Sideroflexin-1-3 (Sfxn1-3), Drosophila melanogaster [Q9VN13]

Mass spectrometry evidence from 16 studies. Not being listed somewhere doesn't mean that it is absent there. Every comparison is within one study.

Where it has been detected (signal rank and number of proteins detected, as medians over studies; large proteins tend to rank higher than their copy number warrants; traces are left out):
- prepupa	no. 600 of 6900 (1 study)
- head	no. 550 of 4600 (4 studies, 460 to 870)
- female reproductive tract	no. 500 of 1700 (1 study)
- flight muscle	no. 590 of 2200 (1 study)
- larva	no. 970 of 5100 (2 studies, 860 to 1100)
- testis	no. 1100 of 5700 (1 study)
- whole body	no. 1200 of 4900 (2 studies, 570 to 1900)
- midgut	no. 930 of 1900 (2 studies, 920 to 950)

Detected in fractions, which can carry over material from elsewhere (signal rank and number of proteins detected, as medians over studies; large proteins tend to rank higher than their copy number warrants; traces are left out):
- Kc167 cells, nucleus	no. 950 of 3600 (1 study)

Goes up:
- fat body of third instar Drosophila melanogaster larvae | POLγ exonuclease-deficient mtDNA mutator vs tamas wild-type control | 1.5-fold (n=4)
- dissected guts of adult male Drosophila melanogaster | P. entomophila infection (16 h) vs uninfected | 1.6-fold (n=5)

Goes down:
- midguts of w1118 Drosophila melanogaster animals | 0 h RPF vs -4 h RPF | 1.6-fold (n=4)
- wing imaginal discs of third-instar larvae of Drosophila melanogaster | RpS3 heterozygous mutant vs wild type | 1.8-fold (n=3)

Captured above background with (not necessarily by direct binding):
- NeutrAvidin pull-downs of biotinylated proteins from fat body of Drosophila melanogaster larvae 6 h after wing imaginal disc ablation | Golgi Mgat2-TurboID vs cytosolic V5-TurboID labeling | 2-fold (n=3)